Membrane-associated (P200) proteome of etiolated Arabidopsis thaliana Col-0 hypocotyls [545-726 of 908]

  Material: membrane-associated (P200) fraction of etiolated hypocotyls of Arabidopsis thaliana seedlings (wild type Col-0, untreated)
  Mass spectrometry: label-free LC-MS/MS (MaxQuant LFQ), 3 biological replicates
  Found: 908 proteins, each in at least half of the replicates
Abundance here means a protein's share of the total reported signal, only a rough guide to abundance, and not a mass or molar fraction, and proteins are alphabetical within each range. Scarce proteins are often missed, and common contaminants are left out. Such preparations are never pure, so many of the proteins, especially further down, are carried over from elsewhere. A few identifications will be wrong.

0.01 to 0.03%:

| gene name | name | known location |
| --- | --- | --- |
| ABCB19 | ABC transporter B family member 19 | cell membrane |
| ACCT2 | Acetyl-CoA acetyltransferase 2 | cytoplasm and peroxisome |
| AGP31 | Non-classical arabinogalactan protein 31 | secreted and cell wall |
| AIM1 | Peroxisomal fatty acid beta-oxidation multifunctional protein AIM1 | peroxisome |
| ALAAT1 | Alanine aminotransferase 1, mitochondrial | mitochondrion |
| APT1 | Adenine phosphoribosyltransferase 1, chloroplastic | plastid and chloroplast |
| At1g02335/GLP10/GLP4 | Germin-like protein subfamily 2 member 2 | secreted and extracellular space |
| At1g04430 | Probable methyltransferase PMT8 | Golgi |
| At1g09870 | Multiple inositol polyphosphate phosphatase 1 |  |
| At1g20760 | Uncharacterized protein At1g20760 |  |
| At1g21080 | At1g21080/T22I11_9 |  |
| At1g29090 | Uncharacterized protein |  |
| AT1G45201.2 |  |  |
| At1g52360 | Coatomer subunit beta'-2 | cytoplasm and Golgi |
| At1g56190 | Phosphoglycerate kinase 2, chloroplastic | plastid and chloroplast |
| At1g58270 | Expressed protein |  |
| At1g71500 | Uncharacterized protein At1g71500 |  |
| At2g18110 | Elongation factor 1-delta 2 |  |
| At2g33220 | NADH dehydrogenase [ubiquinone] 1 alpha subcomplex subunit 13-B | mitochondrion |
| At2g34560 | (thale cress) hypothetical protein |  |
| At2g36410 | Expressed protein |  |
| At2g37660 | Uncharacterized protein At2g37660, chloroplastic | plastid and chloroplast |
| At3g24170 | Glutathione reductase, cytosolic | cytoplasm |
| At3g52920 | Uncharacterized protein At3g52920 |  |
| AT4G22010.1 |  |  |
| At4g29480 | (thale cress) hypothetical protein |  |
| At4g31490/At4g31480 | Coatomer subunit beta-2 | cytoplasm and Golgi |
| AT4G38350.1 |  |  |
| At5g08300 | Succinate--CoA ligase [ADP-forming] subunit alpha-1, mitochondrial | mitochondrion |
| At5g11560 | ER membrane protein complex subunit 1 |  |
| At5g14910 | AT5g14910/F2G14_30 |  |
| At5g15610 | Uncharacterized protein At5g15610 |  |
| At5g23890 | AT5G23890 protein |  |
| At5g40420 | Oleosin 21.2 kDa | lipid droplet and membrane |
| At5g40450 | Uncharacterized protein At5g40450 |  |
| At5g44380 | Berberine bridge enzyme-like 24 | secreted and cell wall |
| At5g47890 | NADH dehydrogenase [ubiquinone] 1 alpha subcomplex subunit 2 | mitochondrion |
| At5g54750 | Trafficking protein particle complex subunit |  |
| ATS3B | Embryo-specific protein ATS3B | secreted |
| BCCP1 | Biotin carboxyl carrier protein of acetyl-CoA carboxylase 1, chloroplastic | plastid and chloroplast |
| BGLU21 | Beta-glucosidase 21 | endoplasmic reticulum |
| BTR1 | Protein BTR1 | cytoplasm |
| CAC2 | Biotin carboxylase, chloroplastic | plastid and chloroplast |
| CBSX3 | CBS domain-containing protein CBSX3, mitochondrial | mitochondrion |
| CCT8 | T-complex protein 1 subunit theta | cytoplasm |
| CDI | Protein CDI | cytoplasm and cytosol |
| CER2 | Protein ECERIFERUM 2 | endoplasmic reticulum and nucleus |
| CESA1/CESA10 | Cellulose synthase A catalytic subunit 1 [UDP-forming] | cell membrane |
| CLC-A | Chloride channel protein CLC-a | membrane |
| CWINV1 | Beta-fructofuranosidase, insoluble isoenzyme CWINV1 | secreted and extracellular space |
| CYS1 | Cysteine proteinase inhibitor 1 |  |
| CYS6 | Cysteine proteinase inhibitor 6 | secreted |
| DHAR1 | Glutathione S-transferase DHAR1, mitochondrial | mitochondrion and cytoplasm |
| EIF(ISO)4G1 | Eukaryotic translation initiation factor isoform 4G-1 |  |
| ENODL2 | Early nodulin-like protein 2 | cell membrane |
| EPSIN2 | Clathrin interactor EPSIN 2 | Golgi and cytoplasmic vesicle |
| ERD15 | Protein EARLY RESPONSIVE TO DEHYDRATION 15 | cytoplasm |
| GAD1 | Glutamate decarboxylase 1 |  |
| GAMMACA2 | Gamma carbonic anhydrase 2, mitochondrial | mitochondrion |
| GAMMACAL1/GAMMACAL2 | Gamma carbonic anhydrase-like 1, mitochondrial | mitochondrion |
| GRXC2 | Glutaredoxin-C2 | cytoplasm |
| GSA2/GSA1 | Glutamate-1-semialdehyde 2,1-aminomutase 2, chloroplastic | plastid and chloroplast |
| GSTF10 | Glutathione S-transferase F10 | cytoplasm and cytosol |
| HCF136 | Photosystem II stability/assembly factor HCF136, chloroplastic | plastid and chloroplast |
| HDT2 | Histone deacetylase HDT2 | nucleus and nucleolus |
| HOL1 | Thiocyanate methyltransferase 1 |  |
| HSP90-6 | Heat shock protein 90-6, mitochondrial | mitochondrion |
| HTR4/HTR2 | Histone H3.3 | nucleus and chromosome |
| IAR4 | Pyruvate dehydrogenase E1 component subunit alpha-2, mitochondrial | mitochondrion |
| IMDH1 | 3-isopropylmalate dehydrogenase 1, chloroplastic | plastid and chloroplast |
| IPP2 | Isopentenyl-diphosphate Delta-isomerase II, chloroplastic | plastid and chloroplast |
| JAL4 | Jacalin-related lectin 4 |  |
| KAB1 | Probable voltage-gated potassium channel subunit beta |  |
| KDSB | 3-deoxy-manno-octulosonate cytidylyltransferase, mitochondrial | mitochondrion |
| LACS4 | Long chain acyl-CoA synthetase 4 |  |
| LRX5 | Leucine-rich repeat extensin-like protein 5 | secreted and cell wall |
| MPA1 | Puromycin-sensitive aminopeptidase |  |
| MUR1 | GDP-mannose 4,6 dehydratase 2 |  |
| NIFS1 | Cysteine desulfurase, mitochondrial | mitochondrion |
| NIR1 | Ferredoxin--nitrite reductase, chloroplastic | plastid and chloroplast |
| NMT2 | Phosphoethanolamine N-methyltransferase 2 | cytoplasm |
| NSP2 | Thiohydroximate-O-sulfate sulfur/sulfate-lyase (nitrile-forming) NSP2 |  |
| OSCA3.1 | Hyperosmolality-gated Ca2+ permeable channel 3.1 | membrane |
| OST3B | Probable dolichyl-diphosphooligosaccharide--protein glycosyltransferase subunit 3B | endoplasmic reticulum |
| OTU2 | OVARIAN TUMOR DOMAIN-containing deubiquitinating enzyme 2 |  |
| PAD1/PAD2 | Proteasome subunit alpha type-7-A | cytoplasm and nucleus |
| PAE7 | Pectin acetylesterase 7 | secreted and cell wall |
| PAL2/PAL1/PAL3/… | Phenylalanine ammonia-lyase 2 | cytoplasm |
| PAP2 | Probable plastid-lipid-associated protein 2, chloroplastic | plastid and chloroplast |
| PDH-E1 ALPHA | Pyruvate dehydrogenase E1 component subunit alpha-3, chloroplastic | plastid and chloroplast |
| PHYA | Phytochrome A | cytoplasm and nucleus |
| PLAT1 | PLAT domain-containing protein 1 | endoplasmic reticulum and plastid |
| PPC2 | Phosphoenolpyruvate carboxylase 2 | cytoplasm |
| PRS4 | Ribose-phosphate pyrophosphokinase 4 |  |
| PRXQ | Peroxiredoxin Q, chloroplastic | plastid and chloroplast |
| PSAN | Photosystem I reaction center subunit N, chloroplastic | plastid and chloroplast |
| PYR1 | Abscisic acid receptor PYR1 | cytoplasm and cytosol |
| RABD2A | Ras-related protein RABD2a | Golgi |
| RAN3/RAN2/RAN1 | GTP-binding nuclear protein Ran-3 | nucleus |
| RAT5/At4g27230/At3g20670/… | Histone H2A.6 | nucleus and chromosome |
| RBP47A/RBP47C/RBP47C' | Polyadenylate-binding protein RBP47A | nucleus and cytoplasmic granule |
| RD19A | Cysteine protease RD19A | lytic vacuole and nucleus |
| RDL3 | Probable cysteine protease RDL3 |  |
| RPL13AB | Large ribosomal subunit protein uL13y |  |
| RPL21E/RPL21A | Large ribosomal subunit protein eL21x/eL21w |  |
| RPL36C | Large ribosomal subunit protein eL36x |  |
| RPL4 | Large ribosomal subunit protein uL4c | plastid and chloroplast |
| RPL6 | Large ribosomal subunit protein uL6c | plastid and chloroplast |
| RPL7AB | Large ribosomal subunit protein eL8y |  |
| RPL7C/RPL7D | Large ribosomal subunit protein uL30x |  |
| RPN1A/RPN1B | 26S proteasome non-ATPase regulatory subunit 2 homolog A | nucleus and cytoplasm |
| RPS13A/RPS13B | Small ribosomal subunit protein uS15z |  |
| RPS19A | Small ribosomal subunit protein eS19z |  |
| RPS24B | Small ribosomal subunit protein eS24y |  |
| RPS25E/RPS25B/RPS25D/… | Small ribosomal subunit protein eS25w |  |
| RPS28C | Small ribosomal subunit protein eS28x | cytoplasm |
| RPS7A | Small ribosomal subunit protein eS7z |  |
| RPT3 | 26S proteasome regulatory subunit 6B homolog | cytoplasm and nucleus |
| RPT4B/RPT4A | 26S proteasome regulatory subunit S10B homolog B | cytoplasm and nucleus |
| RPT6B/RPT6A | 26S proteasome regulatory subunit 8 homolog B | cytoplasm and nucleus |
| SCAMP4 | Secretory carrier-associated membrane protein 4 | cell membrane and cytoplasmic vesicle |
| SDH2-1/SDH2-2 | Succinate dehydrogenase [ubiquinone] iron-sulfur subunit 1, mitochondrial | mitochondrion |
| SDRA | Short-chain dehydrogenase/reductase SDRA | peroxisome |
| SIR | Assimilatory sulfite reductase (ferredoxin), chloroplastic | plastid and chloroplast |
| SPDSYN1 | Spermidine synthase 1 |  |
| SYP71 | Syntaxin-71 | membrane |
| TGG2 | Myrosinase 2 |  |
| THF1 | Protein THYLAKOID FORMATION 1, chloroplastic | plastid and chloroplast |
| TIF3E1 | Eukaryotic translation initiation factor 3 subunit E | cytoplasm and nucleus |
| TIF3F1 | Eukaryotic translation initiation factor 3 subunit F | cytoplasm |
| TMN2/TMN3 | Transmembrane 9 superfamily member 2 | endosome membrane and Golgi |
| TOL1 | TOM1-like protein 1 | membrane |
| TSN2 | Ribonuclease TUDOR 2 | cytoplasm and perinuclear region |
| TUBB6 | Tubulin beta-6 chain | cytoplasm and cytoskeleton |
| UBA1 | Ubiquitin-activating enzyme E1 1 |  |
| UMK3 | UMP-CMP kinase 3 | cytoplasm and nucleus |
| VDAC3 | Mitochondrial outer membrane protein porin 3 | cell membrane and mitochondrion |
| VHA-H | V-type proton ATPase subunit H | vacuole |
| VTE4 | Tocopherol O-methyltransferase, chloroplastic | plastid and chloroplast |
| WAT1 | Protein WALLS ARE THIN 1 | vacuole |
| XTH19 | Xyloglucan endotransglucosylase/hydrolase protein 19 | secreted and cell wall |

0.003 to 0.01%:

| symbol | name | known location |
| --- | --- | --- |
| ABCC14/ABCC4 | ABC transporter C family member 14 | membrane |
| ALDH12A1 | Delta-1-pyrroline-5-carboxylate dehydrogenase 12A1, mitochondrial | mitochondrion |
| ALDH2C4 | Aldehyde dehydrogenase family 2 member C4 | cytoplasm and cytosol |
| ASP5 | Aspartate aminotransferase, chloroplastic | plastid and chloroplast |
| At1g14930 | (thale cress) hypothetical protein |  |
| At1g23190 | Probable phosphoglucomutase, cytoplasmic 1 | cytoplasm |
| At2g34700 | Pollen Ole e 1 allergen and extensin family protein |  |
| At3g23300 | Probable methyltransferase PMT1 | Golgi |
| At3g52990 | Pyruvate kinase |  |
| At4g33625 | At4g33625 |  |
| AT5G19820.1 |  |  |
| AT5G66920.1 |  |  |
| BGLU22 | Beta-glucosidase 22 | endoplasmic reticulum |
| CAD9 | Probable cinnamyl alcohol dehydrogenase 9 |  |
| CCT2 | T-complex protein 1 subunit beta | cytoplasm |
| DGK7 | Diacylglycerol kinase 7 |  |
| DRP1A | Phragmoplastin DRP1A | cytoplasm and cytoskeleton |
| FER1 | Ferritin-1, chloroplastic | plastid and chloroplast |
| GAD2 | Glutamate decarboxylase 2 |  |
| HSP90-3/HSP90-4 | Heat shock protein 90-3 | cytoplasm |
| IMPA2 | Importin subunit alpha-2 | nucleus |
| LACS6 | Long chain acyl-CoA synthetase 6, peroxisomal | peroxisome and glyoxysome membrane |
| METK3 | S-adenosylmethionine synthase 3 | cytoplasm |
| MTHFR2 | Methylenetetrahydrofolate reductase (NADH) 2 |  |
| PBA1 | Proteasome subunit beta type-6 | cytoplasm and nucleus |
| PBG1 | Proteasome subunit beta type-4 | cytoplasm and nucleus |
| PDX11/PDX1L4/PDX13 | Pyridoxal 5'-phosphate synthase subunit PDX1.1 | cytoplasm |
| PER30 | Peroxidase 30 | secreted |
| PGD3 | 6-phosphogluconate dehydrogenase, decarboxylating 3, chloroplastic | plastid and chloroplast |
| PGM2 | Probable 2,3-bisphosphoglycerate-independent phosphoglycerate mutase 2 | cytoplasm |
| PIN1 | Peptidyl-prolyl cis-trans isomerase Pin1 |  |
| REM1.4 | Remorin 1.4 |  |
| RPL10AC | Large ribosomal subunit protein uL1x |  |
| RPL18AB/RPL18AD/RPL18A1 | Large ribosomal subunit protein eL20y |  |
| RPS27A/RPS27B | Small ribosomal subunit protein eS27z |  |
| RPT1A | 26S proteasome regulatory subunit 7 homolog A | cytoplasm and nucleus |
| SHM2 | Serine hydroxymethyltransferase 2, mitochondrial | mitochondrion |
| TIM9 | Mitochondrial import inner membrane translocase subunit TIM9 | mitochondrion |
| TPC1 | Two pore calcium channel protein 1 | vacuole |
| UGD2 | UDP-glucose 6-dehydrogenase 2 |  |
| VAMP713 | Vesicle-associated membrane protein 713 | vacuole and prevacuolar compartment membrane |